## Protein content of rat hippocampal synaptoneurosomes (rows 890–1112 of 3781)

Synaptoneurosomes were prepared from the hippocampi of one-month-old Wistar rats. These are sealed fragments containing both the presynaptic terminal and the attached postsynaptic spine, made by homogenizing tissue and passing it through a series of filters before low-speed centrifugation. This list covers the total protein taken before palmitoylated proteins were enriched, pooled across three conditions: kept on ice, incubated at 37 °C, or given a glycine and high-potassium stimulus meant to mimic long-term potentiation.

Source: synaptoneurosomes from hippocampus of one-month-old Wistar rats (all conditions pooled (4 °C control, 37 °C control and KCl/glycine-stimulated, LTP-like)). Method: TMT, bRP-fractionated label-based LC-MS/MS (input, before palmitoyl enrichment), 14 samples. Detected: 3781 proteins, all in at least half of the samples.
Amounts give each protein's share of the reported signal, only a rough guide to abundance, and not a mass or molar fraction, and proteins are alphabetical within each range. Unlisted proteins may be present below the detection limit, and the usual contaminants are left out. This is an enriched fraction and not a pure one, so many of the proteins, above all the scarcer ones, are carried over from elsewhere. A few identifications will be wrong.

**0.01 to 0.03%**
A0A0G2K8K0; A0A0G2KAL9; Acadvl (Very long-chain specific acyl-CoA dehydrogenase, mitochondrial): usual location: mitochondrion; Actr1b (Beta-centractin); Adam23 (ADAM metallopeptidase domain 23); Adcy9 (Adenylate cyclase type 9); Adgrl1 (Adhesion G protein-coupled receptor L1): usual location: cell membrane and cell projection; Adh5 (Alcohol dehydrogenase class-3): usual location: cytoplasm; Agk (Acylglycerol kinase, mitochondrial); Agl (Glycogen debranching enzyme); Agpat4 (1-acyl-sn-glycerol-3-phosphate acyltransferase delta): usual location: endoplasmic reticulum; Ampd2 (AMP deaminase 2); Anks1b (Ankyrin repeat and sterile alpha motif domain-containing protein 1B): usual location: cytoplasm and nucleus.
Aqp4 (Aquaporin-4): usual location: cell membrane and basolateral cell membrane; Arf5 (ADP-ribosylation factor 5): usual location: Golgi and cytoplasm; Arhgap39 (Rho GTPase-activating protein 39); Arl6ip5 (PRA1 family protein 3): usual location: endoplasmic reticulum and cell membrane; Bcap31; Blmh (Bleomycin hydrolase): usual location: cytoplasm and cytoplasmic granule; Brsk1 (Serine/threonine-protein kinase BRSK1): usual location: cytoplasm and nucleus; Cacnb1 (Voltage-dependent L-type calcium channel subunit beta-1): usual location: cell membrane and sarcolemma; Calb2 (Calretinin): usual location: synapse and cell projection; Camk2d (Calcium/calmodulin-dependent protein kinase type II subunit delta): usual location: cell membrane and sarcolemma; Camk2g (Calcium/calmodulin-dependent protein kinase type II subunit gamma): usual location: sarcoplasmic reticulum membrane; Capn2 (Calpain-2 catalytic subunit): usual location: cytoplasm and cell membrane; Caprin1 (Caprin-1): usual location: cytoplasm and cytoplasmic ribonucleoprotein granule.
Cdc42bpb (Serine/threonine-protein kinase MRCK beta): usual location: cytoplasm and cell membrane; Cdh11 (Cadherin 11); Chchd6 (MICOS complex subunit Mic25): usual location: mitochondrion; Clta (Clathrin light chain A): usual location: cytoplasmic vesicle membrane and membrane; Clu (Clusterin): usual location: secreted and nucleus; Cnksr2 (Connector enhancer of kinase suppressor of ras 2): usual location: cytoplasm and membrane; Cnn3 (Calponin-3); Cox7a2l (Cytochrome c oxidase subunit 7A2-like, mitochondrial); Cpt2 (Carnitine O-palmitoyltransferase 2, mitochondrial): usual location: mitochondrion; Crat (Carnitine O-acetyltransferase): usual location: endoplasmic reticulum and peroxisome; Crip2 (Cysteine-rich protein 2); Crk (Adapter molecule crk): usual location: cytoplasm and cell membrane; Crkl (Crk-like protein).
Ctbp1 (C-terminal-binding protein 1): usual location: cytoplasm and nucleus; Cul3 (Cullin-3): usual location: nucleus and Golgi; Cul5 (Cullin-5): usual location: nucleus; Cyp51a1 (Lanosterol 14-alpha demethylase): usual location: endoplasmic reticulum and microsome membrane; Dagla (Diacylglycerol lipase-alpha): usual location: cell membrane and cell projection; Ddah1 (N(G),N(G)-dimethylarginine dimethylaminohydrolase 1); Ddx3y; Ddx5 (Probable ATP-dependent RNA helicase DDX5); Decr1 (2,4-dienoyl-CoA reductase [(3E)-enoyl-CoA-producing], mitochondrial): usual location: mitochondrion; Dhx9 (RNA helicase); Dnaja2 (DnaJ homolog subfamily A member 2): usual location: membrane; Dnajc11; Dnm3 (Dynamin-3): usual location: cytoplasm and cytoskeleton.
Dusp3 (Dual specificity protein phosphatase); Dync1i2 (Cytoplasmic dynein 1 intermediate chain 2): usual location: cytoplasm and cytoskeleton; Dync1li2 (Cytoplasmic dynein 1 light intermediate chain 2): usual location: cytoplasm and cytoskeleton; Eea1 (Early endosome antigen 1); Eif3a (Eukaryotic translation initiation factor 3 subunit A): usual location: cytoplasm; Elavl1 (ELAV-like protein 1): usual location: cytoplasm and nucleus; Emb (Embigin): usual location: cell membrane and synapse; Epn1 (Epsin-1): usual location: cytoplasm and cell membrane; Erlin2 (Erlin-2): usual location: endoplasmic reticulum; Exoc2 (Exocyst complex component 2): usual location: midbody and midbody ring; Exoc4 (Exocyst complex component 4): usual location: midbody and midbody ring; Exog (Nuclease EXOG, mitochondrial); Faah (Fatty-acid amide hydrolase 1): usual location: endoplasmic reticulum and Golgi.
Fabp3 (Fatty acid-binding protein, heart): usual location: cytoplasm; Fbxo2; Fermt2 (Fermitin family homolog 2 (Drosophila)); Fis1 (Mitochondrial fission 1 protein): usual location: mitochondrion and peroxisome; Flot1 (Flotillin-1): usual location: cell membrane and endosome; Fmnl2 (Formin-like 2); Gabrb3 (Gamma-aminobutyric acid receptor subunit beta-3): usual location: postsynaptic cell membrane and cell membrane; Get3 (ATPase Get3): usual location: cytoplasm and endoplasmic reticulum; Gldc (Glycine cleavage system P protein); Gpd1l (Glycerol-3-phosphate dehydrogenase); Gphn (Gephyrin): usual location: postsynaptic cell membrane and cell membrane; Gripap1 (GRIP1-associated protein 1): usual location: early endosome membrane and recycling endosome membrane; Gsk3b (Glycogen synthase kinase-3 beta): usual location: cytoplasm and nucleus.
Gsr (Glutathione reductase): usual location: mitochondrion and cytoplasm; Gsto1 (Glutathione S-transferase omega-1): usual location: cytoplasm and cytosol; H1f2 (H1.2 linker histone, cluster member); H2ac18 (Histone H2A type 1): usual location: nucleus and chromosome; H2az1 (Histone H2A.Z): usual location: nucleus and chromosome; Hapln4 (Hyaluronan and proteoglycan link protein 4); Hdlbp (Vigilin): usual location: cytoplasm and nucleus; Hgs (Hepatocyte growth factor-regulated tyrosine kinase substrate): usual location: cytoplasm and early endosome membrane; Hint1 (Adenosine 5'-monophosphoramidase HINT1): usual location: cytoplasm and nucleus; Hmgcs1 (Hydroxymethylglutaryl-CoA synthase, cytoplasmic): usual location: cytoplasm; Hmox2 (Heme oxygenase 2): usual location: microsome membrane and endoplasmic reticulum; Hsd17b12 (Very-long-chain 3-oxoacyl-CoA reductase): usual location: endoplasmic reticulum; Impa1 (Inositol monophosphatase 1): usual location: cytoplasm.
Impact (Protein IMPACT): usual location: cytoplasm; Itgav (Integrin subunit alpha V); Itgb1 (Integrin beta-1): usual location: cell membrane and cell projection; Kalrn; Kcnd2 (A-type voltage-gated potassium channel KCND2): usual location: cell membrane and cell projection; Lin7a (Protein lin-7 homolog A): usual location: cell membrane and basolateral cell membrane; Lman2 (Lman2 protein); Lnpk (Endoplasmic reticulum junction formation protein lunapark); Lrpap1 (Alpha-2-macroglobulin receptor-associated protein): usual location: rough endoplasmic reticulum lumen and endoplasmic reticulum; Magi2 (Membrane-associated guanylate kinase, WW and PDZ domain-containing protein 2): usual location: cytoplasm and late endosome; Map1lc3a (Microtubule-associated protein 1 light chain 3 alpha): usual location: endomembrane system and cytoplasmic vesicle; Map2k4 (Dual specificity mitogen-activated protein kinase kinase 4); Mapk8ip3 (C-Jun-amino-terminal kinase-interacting protein 3): usual location: cytoplasm and Golgi.
Mars1 (Methionine--tRNA ligase, cytoplasmic); Mfn2 (Mitofusin-2): usual location: mitochondrion; Mia3 (MIA SH3 domain ER export factor 3); Mobp (Myelin-associated oligodendrocyte basic protein): usual location: cytoplasm and perinuclear region; Mpp3 (MAGUK p55 subfamily member 3): usual location: apical cell membrane and cell membrane; Mpst (3-mercaptopyruvate sulfurtransferase): usual location: cytoplasm and mitochondrion; Mtarc2 (Mitochondrial amidoxime reducing component 2): usual location: mitochondrion and peroxisome; Mtch1 (Mitochondrial carrier homolog 1); Mtx2 (Metaxin 2); Myef2 (Myelin expression factor 2); Myl6 (Myosin light polypeptide 6); Nars1 (Asparagine--tRNA ligase, cytoplasmic); Nceh1 (Neutral cholesterol ester hydrolase 1): usual location: cell membrane and microsome.
Ndufa2 (NADH dehydrogenase [ubiquinone] 1 alpha subcomplex subunit 2); Ndufb7 (NADH dehydrogenase [ubiquinone] 1 beta subcomplex subunit 7); Ndufb8 (NADH dehydrogenase [ubiquinone] 1 beta subcomplex subunit 8, mitochondrial); Ndufs8 (NADH dehydrogenase [ubiquinone] iron-sulfur protein 8, mitochondrial); Ndufv2 (NADH dehydrogenase [ubiquinone] flavoprotein 2, mitochondrial): usual location: mitochondrion; Necab2 (N-terminal EF-hand calcium-binding protein 2): usual location: cytoplasm and cell projection; Nefh (Neurofilament heavy polypeptide): usual location: cytoplasm and cytoskeleton; Nipsnap2 (Glioblastoma amplified sequence); Nit2 (Omega-amidase NIT2): usual location: cytoplasm; Nlgn3 (Neuroligin-3): usual location: cell membrane and synapse; Nln (Neurolysin, mitochondrial): usual location: mitochondrion and cytoplasm; Nono (Non-POU domain-containing octamer-binding protein): usual location: nucleus and nucleolus; Nsfl1c (NSFL1 cofactor p47): usual location: nucleus and Golgi.
Ntrk2 (BDNF/NT-3 growth factors receptor): usual location: cell membrane and endosome membrane; Ociad1 (OCIA domain-containing protein 1): usual location: endosome; Ocrl (Inositol polyphosphate 5-phosphatase OCRL): usual location: cytoplasmic vesicle and phagosome membrane; Ola1 (Obg-like ATPase 1): usual location: cytoplasm and nucleus; Otub1 (Ubiquitin thioesterase OTUB1): usual location: cytoplasm; Pafah1b2 (Platelet-activating factor acetylhydrolase IB subunit alpha2): usual location: cytoplasm; Palm2; Pam (Peptidylglycine alpha-amidating monooxygenase): usual location: cytoplasmic vesicle and secretory vesicle membrane; Pcca (Propionyl-CoA carboxylase alpha chain, mitochondrial): usual location: mitochondrion; Pck2 (Phosphoenolpyruvate carboxykinase [GTP], mitochondrial); Pcyox1l (Pcyox1l protein); Pdpr (Pyruvate dehydrogenase phosphatase regulatory subunit, mitochondrial); Pgd (6-phosphogluconate dehydrogenase, decarboxylating): usual location: cytoplasm.
Pgrmc1 (Membrane-associated progesterone receptor component 1): usual location: microsome membrane and smooth endoplasmic reticulum membrane; Phf24 (PHD finger protein 24); Plch2 (Phosphoinositide phospholipase C); Pnp (Purine nucleoside phosphorylase): usual location: cytoplasm; Ppfia2 (PTPRF interacting protein alpha 2); Ppm1e (Protein phosphatase 1E): usual location: nucleus and cytoplasm; Ppm1h (Protein phosphatase 1H): usual location: nucleus and cytoplasm; Ppp2r5d (Serine/threonine-protein phosphatase 2A 56 kDa regulatory subunit); Prnp (Major prion protein): usual location: cell membrane and Golgi; Psma2 (Proteasome subunit alpha type-2): usual location: cytoplasm and nucleus; Psma3 (Proteasome subunit alpha type-3): usual location: cytoplasm and nucleus; Psma6 (Proteasome subunit alpha type-6): usual location: cytoplasm and nucleus; Psmb5 (Proteasome subunit beta type-5): usual location: cytoplasm and nucleus.
Psmc2 (26S proteasome regulatory subunit 7): usual location: cytoplasm; Psmd1 (26S proteasome non-ATPase regulatory subunit 1); Psmd13 (26S proteasome non-ATPase regulatory subunit 13); Psmd4; Ptpn11 (Tyrosine-protein phosphatase non-receptor type 11): usual location: cytoplasm; Ptpra (Receptor-type tyrosine-protein phosphatase); Rab10 (Ras-related protein Rab-10): usual location: cytoplasmic vesicle membrane and Golgi; Rab23 (Ras-related protein Rab-23); Rab35 (Ras-related protein Rab-35): usual location: cell membrane and membrane; Rab3gap2 (Rab3 GTPase-activating protein non-catalytic subunit): usual location: cytoplasm and endoplasmic reticulum; Rabgap1 (RAB GTPase activating protein 1); Reep2 (Receptor expression-enhancing protein); Retsat (All-trans-retinol 13,14-reductase): usual location: endoplasmic reticulum.
Rhoa (Transforming protein RhoA): usual location: cell membrane and cytoplasm; Rhob (Rho-related GTP-binding protein RhoB): usual location: late endosome membrane and cell membrane; Robo2 (Roundabout guidance receptor 2); Rpl10a (Large ribosomal subunit protein uL1): usual location: cytoplasm; Rpl17 (Large ribosomal subunit protein uL22): usual location: cytoplasm; Rpl23a (Large ribosomal subunit protein uL23): usual location: cytoplasm and nucleus; Rpl7a (Large ribosomal subunit protein eL8): usual location: cytoplasm; Rpl9 (Large ribosomal subunit protein uL6): usual location: cytoplasm; Rplp2 (Large ribosomal subunit protein P2); Rps13 (Small ribosomal subunit protein uS15): usual location: cytoplasm and nucleus; Rps14 (Small ribosomal subunit protein uS11): usual location: cytoplasm and nucleus; Rps8 (Small ribosomal subunit protein eS8): usual location: cytoplasm and membrane; Rpsa (Small ribosomal subunit protein uS2): usual location: cell membrane and cytoplasm.
Ruvbl2 (RuvB-like helicase); Scamp3 (Secretory carrier-associated membrane protein); Sel1l (Protein sel-1 homolog 1): usual location: endoplasmic reticulum; Serpinh1 (Serpin H1): usual location: endoplasmic reticulum; Slc1a4 (Amino acid transporter); Slc25a10 (Mitochondrial dicarboxylate carrier): usual location: mitochondrion; Slc25a25 (Mitochondrial adenyl nucleotide antiporter SLC25A25): usual location: mitochondrion; Slc27a1 (Long-chain fatty acid transport protein 1): usual location: cell membrane and endomembrane system; Slc2a1 (Solute carrier family 2, facilitated glucose transporter member 1): usual location: cell membrane and photoreceptor inner segment; Snx5 (Sorting nexin-5): usual location: endosome and early endosome; Stmn1 (Stathmin): usual location: cytoplasm and cytoskeleton; Stoml2 (Stomatin-like protein 2, mitochondrial): usual location: cell membrane and mitochondrion; Strap (Serine-threonine kinase receptor-associated protein): usual location: cytoplasm and nucleus.
Strn (Striatin): usual location: cytoplasm and membrane; Stxbp5l (Syntaxin binding protein 5L); Syncrip (Heterogeneous nuclear ribonucleoprotein Q): usual location: nucleus and nucleoplasm; Taldo1 (Transaldolase): usual location: nucleus and cytoplasm; Tars1 (Threonine--tRNA ligase 1, cytoplasmic): usual location: cytoplasm; Tecpr1 (Tectonin beta-propeller repeat-containing protein 1): usual location: cytoplasmic vesicle and autophagosome membrane; Thy1 (Thy-1 membrane glycoprotein): usual location: cell membrane; Tjp1 (Tight junction protein ZO-1): usual location: cell membrane and cell junction; Tln1 (Talin 1); Tomm40 (Mitochondrial import receptor subunit TOM40 homolog): usual location: mitochondrion; Tpd52 (Tumor protein D52); Tpd52l2 (Tumor protein D54); Tubb2a (Tubulin beta-2A chain): usual location: cytoplasm and cytoskeleton.
Twf2 (Twinfilin actin-binding protein 2); Txn (Thioredoxin): usual location: nucleus and cytoplasm; Txnrd1 (Thioredoxin reductase 1, cytoplasmic): usual location: cytoplasm; Ube2m; Ube2o (Ubiquitin-conjugating enzyme E2O); Ube2v2 (Ubiquitin-conjugating enzyme E2 variant 2); Ubqln2 (Ubiquilin 2); Unc13a (Protein unc-13 homolog A): usual location: cytoplasm and cell membrane; Vps26b (VPS26 retromer complex component B); Vps45 (Vacuolar protein sorting-associated protein 45): usual location: Golgi and endosome membrane; Vps4a (Vacuolar protein sorting-associated protein 4A): usual location: late endosome membrane and midbody; Wars1 (Tryptophan--tRNA ligase, cytoplasmic): usual location: cytoplasm; Wdr13 (WD repeat domain 13).
Wdr47 (WD repeat domain 47); Xpo1 (Exportin-1): usual location: cytoplasm and nucleus.